**Proteins co-purifying with FLAG-tagged shugoshin (Sgo1) from mitotically arrested Saccharomyces cerevisiae, compared with an untagged control**

Shugoshin (Sgo1) is an adaptor protein that sits at the pericentromeric chromatin flanking yeast centromeres. There it recruits protein phosphatase 2A and the condensin complex, which helps sister kinetochores attach to opposite spindle poles. Endogenous Sgo1 carrying a 6His-3FLAG tag was immunoprecipitated with anti-FLAG beads from budding yeast arrested in mitosis with benomyl, a microtubule-depolymerising drug. The same pull-down from cells with untagged Sgo1 serves as the background control.

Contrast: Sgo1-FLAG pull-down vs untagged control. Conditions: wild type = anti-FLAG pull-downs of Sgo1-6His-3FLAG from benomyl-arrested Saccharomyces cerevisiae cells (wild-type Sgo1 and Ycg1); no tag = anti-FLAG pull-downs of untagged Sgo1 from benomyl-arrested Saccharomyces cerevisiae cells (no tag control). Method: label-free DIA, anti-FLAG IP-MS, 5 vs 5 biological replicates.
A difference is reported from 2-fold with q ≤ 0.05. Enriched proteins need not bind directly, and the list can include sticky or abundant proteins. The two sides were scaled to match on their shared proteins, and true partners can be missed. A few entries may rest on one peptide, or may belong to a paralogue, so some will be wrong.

Of 3353 proteins tested, 55 were enriched.

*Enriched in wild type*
gene	description	fold_change	q
SGO1	Shugoshin	3000×	6e-07
NSL1	Kinetochore-associated protein NSL1	14×	0.002
BRN1	Condensin complex subunit 2	13×	5e-05
NDC80	Kinetochore protein NDC80	13×	0.002
MTW1	Kinetochore-associated protein MTW1	12×	0.0007
NNF1	Kinetochore-associated protein NNF1	12×	0.003
SMC4	Structural maintenance of chromosomes protein 4	12×	5e-05
YCG1	Condensin complex subunit 3	10×	5e-05
SMC2	Structural maintenance of chromosomes protein 2	9.7×	0.0001
KRE28	Outer kinetochore KNL1 complex subunit KRE28	9.3×	0.007
YCS4	Condensin complex subunit 1	7.6×	0.0007
SPC25	Kinetochore protein SPC25	7.1×	0.002
AME1	Inner kinetochore subunit AME1	7.1×	0.004
HHF1	Histone H4	6.7×	0.0007
OKP1	Inner kinetochore subunit OKP1	6.7×	0.002
MCD1	Sister chromatid cohesion protein 1	6.4×	0.0007
HTA2	Histone H2A.2	6.2×	0.002
NUF2	Kinetochore protein NUF2	6.2×	0.002
SPC24	Kinetochore protein SPC24	5.9×	0.002
NTO1	NuA3 HAT complex component NTO1	5.7×	0.04
HTB1	Histone H2B.1	5.5×	0.001
MCM21	Inner kinetochore subunit MCM21	5.4×	0.03
NKP1	Inner kinetochore subunit NKP1	5.4×	0.002
RTS1	Serine/threonine-protein phosphatase 2A 56 kDa regulatory subunit delta isoform	5.2×	0.003
NKP2	Inner kinetochore subunit NKP2	5.1×	0.02
IRR1	Cohesin subunit SCC3	5×	0.002
PPH22	Serine/threonine-protein phosphatase PP2A-2 catalytic subunit	4.6×	0.007
PPH21	Serine/threonine-protein phosphatase PP2A-1 catalytic subunit	4.4×	0.003
SMC1	Structural maintenance of chromosomes protein 1	4.3×	0.002
SPC105	Outer kinetochore KNL1 complex subunit SPC105	4.1×	0.04
HTZ1	Histone H2A.Z	4×	0.002
SMC3	Structural maintenance of chromosomes protein 3	3.9×	0.002
TOP2	DNA topoisomerase 2	3.6×	0.003
HHT1	Histone H3	3.5×	0.01
DUO1	DASH complex subunit DUO1	3.3×	0.01
IOC4	ISWI one complex protein 4	3.3×	0.001
YTA7	ATPase histone chaperone YTA7	3.2×	0.002
CMR1	DNA damage-binding protein CMR1	3.2×	0.002
SPC19	DASH complex subunit SPC19	3×	0.01
TPD3	Protein phosphatase PP2A regulatory subunit A	3×	0.03
IOC2	ISWI one complex protein 2	2.9×	0.002
CBF2	Centromere DNA-binding protein complex CBF3 subunit A	2.8×	0.02
SPC34	DASH complex subunit SPC34	2.7×	0.04
PDS5	Sister chromatid cohesion protein PDS5	2.7×	0.02
GSC2	1,3-beta-glucan synthase component GSC2	2.6×	0.02
CDC5	Cell cycle serine/threonine-protein kinase CDC5/MSD2	2.5×	0.01
ISW1	ISWI chromatin-remodeling complex ATPase ISW1	2.2×	0.004
PDP3	NuA3 HAT complex component PDP3	2.1×	0.03
SWR1	Helicase SWR1	2.1×	0.03
IOC3	ISWI one complex protein 3	2.1×	0.007
RFC1	Replication factor C subunit 1	2.1×	0.05
TRI1	Protein TRI1	2.1×	0.04

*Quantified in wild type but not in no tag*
gene	protein	replicates_detected
DSN1	Kinetochore-associated protein DSN1	5/5
MIF2	Inner kinetochore subunit MIF2	5/5
BUB1	Spindle assembly checkpoint serine/threonine-protein kinase BUB1	5/5

All five condensin subunits (Smc2, Smc4, Brn1, Ycg1, Ycs4) co-purify with Sgo1. So do many kinetochore proteins, including the MIND (Mtw1, Nnf1, Nsl1, Dsn1) and Ndc80 complexes, and the PP2A holoenzyme with its Rts1 regulatory subunit, a long-known Sgo1 partner. Core histones, cohesin subunits (Mcd1, Scc3/Irr1) and Bub1, the kinase that marks histone H2A to recruit Sgo1, are also enriched, which fits Sgo1's location on pericentromeric chromatin.